# Importin subunit alpha-7 (KPNA6) in Bos taurus [Q0V7M0]

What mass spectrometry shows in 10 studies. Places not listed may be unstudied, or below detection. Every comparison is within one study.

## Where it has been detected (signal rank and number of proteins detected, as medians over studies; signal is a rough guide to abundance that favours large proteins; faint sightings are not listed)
- submandibular gland [rank 920 of 3100 (1 study)]
- granulosa cells [rank 1300 of 4100 (1 study)]
- MDBK cells (Bos taurus with Caprine alphaherpesvirus 1) [rank 1100 of 3100 (1 study)]
- MDBK cells [rank 1100 of 3100 (1 study)]
- blastocyst [rank 1200 of 2300 (1 study)]
- rumen epithelium [rank 1400 of 3000 (1 study)]
- arcuate nucleus [rank 2100 of 4300 (1 study)]
- testis [rank 2200 of 4400 (1 study)]
- anterior pituitary [rank 2200 of 3800 (1 study)]
- kidney [rank 2600 of 5200 (1 study)]
- myoblasts [rank 3200 of 4800 (1 study)]